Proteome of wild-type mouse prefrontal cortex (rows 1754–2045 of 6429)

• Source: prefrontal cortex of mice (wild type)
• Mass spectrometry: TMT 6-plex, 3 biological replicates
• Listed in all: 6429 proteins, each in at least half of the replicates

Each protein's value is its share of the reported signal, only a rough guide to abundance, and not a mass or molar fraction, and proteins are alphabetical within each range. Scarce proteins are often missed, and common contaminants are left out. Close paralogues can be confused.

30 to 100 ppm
Abhd12 (Lysophosphatidylserine lipase ABHD12); Abhd6 (Monoacylglycerol lipase ABHD6); Acap2 (Arf-GAP with coiled-coil, ANK repeat and PH domain-containing protein 2); Acot1 (Acyl-coenzyme A thioesterase 1); Acot11 (Acyl-coenzyme A thioesterase 11); Acot13 (Acyl-coenzyme A thioesterase 13); Acsl3 (Fatty acid CoA ligase Acsl3); Acss2 (Acetyl-coenzyme A synthetase, cytoplasmic); Acyp1 (Acylphosphatase-1); Aip (AH receptor-interacting protein); Akr7a2 (Aflatoxin B1 aldehyde reductase member 2); Alyref (THO complex subunit 4); Amer2 (APC membrane recruitment protein 2); Ankmy2 (Ankyrin repeat and MYND domain-containing protein 2); Anxa2 (Annexin A2); Anxa3 (Annexin A3); Ap3s2 (AP-3 complex subunit sigma-2); Aplp1 (Amyloid beta precursor like protein 1); Apmap (Adipocyte plasma membrane-associated protein); Apoo (MICOS complex subunit Mic26); Aqp4 (Aquaporin-4).
Arf6 (ADP-ribosylation factor 6); Arhgap26 (Rho GTPase-activating protein 26); Arhgap5 (Rho GTPase-activating protein 5); Arhgef11 (Rho guanine nucleotide exchange factor 11); Arhgef12 (Rho guanine nucleotide exchange factor 12); Arl8b (ADP-ribosylation factor-like protein 8B); Armc1 (Armadillo repeat-containing protein 1); Arrb1 (Beta-arrestin-1); Arvcf (Splicing regulator ARVCF); Asah1 (Acid ceramidase); Atcay (Caytaxin); Atp1b3 (Sodium/potassium-transporting ATPase subunit beta-3); Atp5f1d (ATP synthase F(1) complex subunit delta, mitochondrial); Atxn10 (Ataxin-10); Atxn2l (Ataxin-2-like protein); Bcas3 (BCAS3 microtubule associated cell migration factor); Bcat2 (Branched-chain-amino-acid aminotransferase, mitochondrial); Bclaf1 (Bcl-2-associated transcription factor 1); Bltp1 (Bridge-like lipid transfer protein family member 1); Bltp3b (Bridge-like lipid transfer protein family member 3B); Blvrb (Flavin reductase (NADPH)).
Braf (Serine/threonine-protein kinase B-raf); Bzw1 (eIF5-mimic protein 2); C1qbp (Complement component 1 Q subcomponent-binding protein, mitochondrial); Cacna1a (Voltage-dependent P/Q-type calcium channel subunit alpha-1A); Cacna1e (Voltage-dependent R-type calcium channel subunit alpha-1E); Cacna2d2 (Voltage-dependent calcium channel subunit alpha-2/delta-2); Camsap3 (Calmodulin-regulated spectrin-associated protein 3); Capn5 (Calpain-5); Cbr3 (Carbonyl reductase [NADPH] 3); Ccdc177 (Coiled-coil domain-containing protein 177); Ccdc50 (Coiled-coil domain-containing protein 50); Cdv3 (Protein CDV3); Celf4 (CUGBP Elav-like family member 4); Cmpk2 (UMP-CMP kinase 2, mitochondrial); Cnot1 (CCR4-NOT transcription complex subunit 1); Coa7 (Cytochrome c oxidase assembly factor 7); Cox6a1 (Cytochrome c oxidase subunit 6A1, mitochondrial); Cox7c (Cytochrome c oxidase subunit 7C, mitochondrial); Cplx3 (Complexin-3); Csmd2 (CUB and Sushi multiple domains 2); Csnk1e (Casein kinase I isoform epsilon).
Csnk1g3 (Casein kinase I isoform gamma-3); Cyfip1 (Cytoplasmic FMR1-interacting protein 1); Czib (CXXC motif containing zinc binding protein); Dbt (Lipoamide acyltransferase component of branched-chain alpha-keto acid dehydrogenase complex, mitochondrial); Dcaf7 (DDB1- and CUL4-associated factor 7); Dcps (m7GpppX diphosphatase); Ddhd2 (Triacylglycerol hydrolase DDHD2); Ddx46 (Probable ATP-dependent RNA helicase DDX46); Decr1 (2,4-dienoyl-CoA reductase [(3E)-enoyl-CoA-producing], mitochondrial); Denr (Density-regulated protein); Dip2c (Disco interacting protein 2 homolog C); Dmd (Dystrophin); Dnaja3 (DnaJ homolog subfamily A member 3, mitochondrial); Dnajc13 (DnaJ heat shock protein family (Hsp40) member C13); Dnajc7 (DnaJ homolog subfamily C member 7); Drg2 (Developmentally-regulated GTP-binding protein 2); Efcab3 (EF-hand calcium binding domain 3); Ehbp1 (EH domain-binding protein 1); Eif1ax (Eukaryotic translation initiation factor 1A, X-chromosomal); Elfn2 (Protein phosphatase 1 regulatory subunit 29); Emc1 (ER membrane protein complex subunit 1).
Eml1 (Echinoderm microtubule-associated protein-like 1); Ephx1 (Epoxide hydrolase 1); Ergic1 (Endoplasmic reticulum-Golgi intermediate compartment protein 1); Ewsr1 (RNA-binding protein EWS); Fahd1 (Oxaloacetate tautomerase FAHD1, mitochondrial); Fahd2a (Oxaloacetate tautomerase Fahd2a, mitochondrial); Fam81a (Protein FAM81A); Fgf12/Fgf14 (Fibroblast growth factor 12); Fhl2 (Four and a half LIM domains protein 2); Fis1 (Mitochondrial fission 1 protein); Fnbp1l (Formin-binding protein 1-like); Fsd1l (FSD1-like protein); Fxr1 (RNA-binding protein FXR1); Gapvd1 (GTPase-activating protein and VPS9 domain-containing protein 1); Gfra2 (GDNF family receptor alpha-2); Gga1 (ADP-ribosylation factor-binding protein GGA1); Ggct (Gamma-glutamylcyclotransferase); Golga3 (Golgin subfamily A member 3); Gpr37l1 (G-protein coupled receptor 37-like 1); Gpx1 (Glutathione peroxidase 1); Gpx4 (Phospholipid hydroperoxide glutathione peroxidase GPX4).
Gsr (Glutathione reductase, mitochondrial); Gstm7 (Glutathione S-transferase Mu 7); Gyg1 (Glycogenin-1); H1-5 (Histone H1.5); Habp4 (Intracellular hyaluronan-binding protein 4); Hebp1 (Heme-binding protein 1); Hectd1 (E3 ubiquitin-protein ligase HECTD1); Hip1 (Huntingtin-interacting protein 1); Hmgcl (Hydroxymethylglutaryl-CoA lyase, mitochondrial); Hmgcs1 (Hydroxymethylglutaryl-CoA synthase, cytoplasmic); Hnmt (Histamine N-methyltransferase); Hook3 (Protein Hook homolog 3); Hp (Haptoglobin); Hpcal1 (Hippocalcin-like protein 1); Hsd17b4 (Peroxisomal multifunctional enzyme type 2); Ipo9 (Importin-9); Iqsec3 (IQ motif and SEC7 domain-containing protein 3); Irgq (Immunity-related GTPase family Q protein); Iscu (Iron-sulfur cluster assembly enzyme ISCU); Isoc2a (Isochorismatase domain-containing protein 2A); Isyna1 (Inositol-3-phosphate synthase 1).
Itga7 (Integrin alpha-7); Itgb1 (Integrin beta-1); Katnb1 (Katanin p80 WD40 repeat-containing subunit B1); Kcna1 (Potassium voltage-gated channel subfamily A member 1); Kctd12 (BTB/POZ domain-containing protein KCTD12); Kifbp (KIF-binding protein); Lactb (Serine beta-lactamase-like protein LACTB, mitochondrial); Lcmt1 (Leucine carboxyl methyltransferase 1); Lcp1 (Plastin-2); Lnpk (Endoplasmic reticulum junction formation protein lunapark); Lrrc4b (Leucine-rich repeat-containing protein 4B); Lyrm4 (LYR motif-containing protein 4); Lzts3 (Leucine zipper putative tumor suppressor 3); M6pr (Cation-dependent mannose-6-phosphate receptor); Manf (Mesencephalic astrocyte-derived neurotrophic factor); Map2k6 (Dual specificity mitogen-activated protein kinase kinase 6); Map7d1 (MAP7 domain-containing protein 1); Mccc1 (Methylcrotonoyl-CoA carboxylase subunit alpha, mitochondrial); Me2 (NAD-dependent malic enzyme, mitochondrial); Micu3 (Calcium uptake protein 3, mitochondrial); Mmab (Corrinoid adenosyltransferase MMAB).
Mpp3 (MAGUK p55 subfamily member 3); Mycbp2 (E3 ubiquitin-protein ligase MYCBP2); Myo1b (Unconventional myosin-Ib); Nav1 (Neuron navigator 1); Ndrg1 (Protein NDRG1); Ndufa3 (NADH dehydrogenase [ubiquinone] 1 alpha subcomplex subunit 3); Ndufs6 (NADH dehydrogenase [ubiquinone] iron-sulfur protein 6, mitochondrial); Nedd4 (E3 ubiquitin-protein ligase NEDD4); Nlgn3 (Neuroligin-3); Nop56 (Nucleolar protein 56); Nop58 (Nucleolar protein 58); Nos1 (Nitric oxide synthase 1); Nova2 (RNA-binding protein Nova-2); Nrdc (Nardilysin); Nutf2 (Nuclear transport factor 2); Osbpl8 (Oxysterol-binding protein-related protein 8); Pabpc4 (Polyadenylate-binding protein); Pak5 (Serine/threonine-protein kinase PAK 5); Pcdh10 (Protocadherin 10); Pcdh9 (Protocadherin 9); Pcp4 (Calmodulin regulator protein PCP4).
Pdcd5 (Programmed cell death protein 5); Pdcd6 (Programmed cell death protein 6); Pde4b (Phosphodiesterase); Pde4d (3',5'-cyclic-AMP phosphodiesterase 4D); Pdk1 ([Pyruvate dehydrogenase (acetyl-transferring)] kinase isozyme 1, mitochondrial); Pdp1 ([Pyruvate dehydrogenase [acetyl-transferring]]-phosphatase 1, mitochondrial); Pex19 (Peroxisomal biogenesis factor 19); Pfas (Phosphoribosylformylglycinamidine synthase); Pgam5 (Serine/threonine-protein phosphatase PGAM5, mitochondrial); Picalm (Phosphatidylinositol-binding clathrin assembly protein); Pik3r4 (Phosphoinositide 3-kinase regulatory subunit 4); Pkp4 (Plakophilin-4); Plcg1 (1-phosphatidylinositol 4,5-bisphosphate phosphodiesterase gamma-1); Plcl1 (Inactive phospholipase C-like protein 1); Pld3 (5'-3' exonuclease PLD3); Plekha5 (Pleckstrin homology domain containing, family A member 5); Plxnd1 (Plexin-D1); Pnp (Purine nucleoside phosphorylase); Pnpt1 (Polyribonucleotide nucleotidyltransferase 1, mitochondrial); Ppil1 (Peptidyl-prolyl cis-trans isomerase-like 1); Ppm1f (Protein phosphatase 1F).
Ppm1g (Protein phosphatase 1G); Ppp6c (Serine/threonine-protein phosphatase 6 catalytic subunit); Ppp6r2 (Serine/threonine-protein phosphatase 6 regulatory subunit 2); Ppp6r3 (Serine/threonine-protein phosphatase 6 regulatory subunit 3); Ppt1 (Palmitoyl-protein thioesterase 1); Prex1 (Phosphatidylinositol 3,4,5-trisphosphate-dependent Rac exchanger 1 protein); Prkar1a (cAMP-dependent protein kinase type I-alpha regulatory subunit); Prodh (Proline dehydrogenase 1, mitochondrial); Prrc2a (Protein PRRC2A); Prune1 (Exopolyphosphatase PRUNE1); Pspc1 (Paraspeckle component 1); Ptprj (Receptor-type tyrosine-protein phosphatase eta); Rab12 (Ras-related protein Rab-12); Rab35 (Ras-related protein Rab-35); Rab39b (Ras-related protein Rab-39B); Rab6a (Ras-related protein Rab-6A); Rabl6 (Rab-like protein 6); Rbm14 (RNA-binding protein 14); Rbm28 (RNA-binding protein 28); Rdh14 (Retinol dehydrogenase 14); Reps1 (RalBP1-associated Eps domain-containing protein 1).
Reps2 (RalBP1-associated Eps domain-containing protein 2); Rgs14 (Regulator of G-protein signaling 14); Rimoc1 (RAB7A-interacting MON1-CCZ1 complex subunit 1); Rin1 (Ras and Rab interactor 1); Rnf214 (RING finger protein 214); Robo2 (Roundabout homolog 2); Rpl21 (Large ribosomal subunit protein eL21); Rpl28 (Large ribosomal subunit protein eL28); Rpl29 (Large ribosomal subunit protein eL29); Rpl35a (Large ribosomal subunit protein eL33); Rpl36a (Large ribosomal subunit protein eL42); Rpl8 (Large ribosomal subunit protein uL2); Rps14 (Small ribosomal subunit protein uS11); Rps17 (Small ribosomal subunit protein eS17); Rras2 (Ras-related protein R-Ras2); Rsu1 (Ras suppressor protein 1); Scyl2 (SCY1-like protein 2); Sec13 (Protein SEC13 homolog); Sec22b (Vesicle-trafficking protein SEC22b); Sec23ip (SEC23-interacting protein); Sec24c (SEC24 homolog C, COPII coat complex component).
Setd7 (Histone-lysine N-methyltransferase SETD7); Sf3a3 (Splicing factor 3A subunit 3); Sf3b3 (Splicing factor 3B subunit 3); Shroom2 (Protein Shroom2); Slc12a6 (Solute carrier family 12 member 6); Slc30a3 (Probable proton-coupled zinc antiporter SLC30A3); Slmap (Sarcolemmal membrane-associated protein); Sms (Spermine synthase); Snrpd2 (Small nuclear ribonucleoprotein Sm D2); Snx27 (Sorting nexin-27); Snx4 (Sorting nexin-4); Sord (Sorbitol dehydrogenase); Sorl1 (Sortilin-related receptor); Srp68 (Signal recognition particle subunit SRP68); Srrm2 (Serine/arginine repetitive matrix protein 2); Srsf2 (Serine/arginine-rich splicing factor 2); Srsf3 (Serine/arginine-rich splicing factor 3); Srsf7 (Serine/arginine-rich splicing factor 7); Sst (Somatostatin); Stk39 (STE20/SPS1-related proline-alanine-rich protein kinase); Stoml2 (Stomatin-like protein 2, mitochondrial).
Strip1 (Striatin-interacting protein 1); Strn4 (Striatin-4); Suclg2 (Succinate--CoA ligase [GDP-forming] subunit beta, mitochondrial); Syngr1 (Synaptogyrin-1); Syngr3 (Synaptogyrin-3); Tecr (Very-long-chain enoyl-CoA reductase); Tenm4 (Teneurin-4); Thnsl1 (Threonine synthase-like 1); Timm10 (Mitochondrial import inner membrane translocase subunit Tim10); Tjp2 (Tight junction protein 2); Tmx4 (Thioredoxin-related transmembrane protein 4); Tomm20 (Mitochondrial import receptor subunit TOM20 homolog); Top2b (DNA topoisomerase 2-beta); Tpd52 (Tumor protein D52); Tpm4 (Tropomyosin alpha-4 chain); Trappc9 (Trafficking protein particle complex subunit 9); Trim9 (E3 ubiquitin-protein ligase TRIM9); Tsc22d2 (TSC22 domain family protein 2); Tsfm (Elongation factor Ts, mitochondrial); Tsg101 (Tumor susceptibility gene 101 protein); Tsn (Translin).
Ttyh1 (Protein tweety homolog 1); Tut1 (Speckle targeted PIP5K1A-regulated poly(A) polymerase); Txnrd1 (Thioredoxin reductase 1, cytoplasmic); Txnrd2 (Thioredoxin reductase 2, mitochondrial); Uba3 (NEDD8-activating enzyme E1 catalytic subunit); Uba5 (Ubiquitin-like modifier-activating enzyme 5); Ube2d3 (Ubiquitin-conjugating enzyme E2 D3); Ufd1 (Ubiquitin recognition factor in ER-associated degradation protein 1); Usp24 (Ubiquitin carboxyl-terminal hydrolase 24); Vgf (Neurosecretory protein VGF); Vps26a (Vacuolar protein sorting-associated protein 26A); Vps33a (Vacuolar protein sorting-associated protein 33A); Vps33b (Vacuolar protein sorting-associated protein 33B); Vps45 (Vacuolar protein sorting-associated protein 45); Vps51 (Vacuolar protein sorting-associated protein 51 homolog); Vps52 (Vacuolar protein sorting-associated protein 52 homolog); Washc2 (WASH complex subunit 2); Wdr48 (WD repeat-containing protein 48); Zfyve1 (Zinc finger FYVE domain-containing protein 1).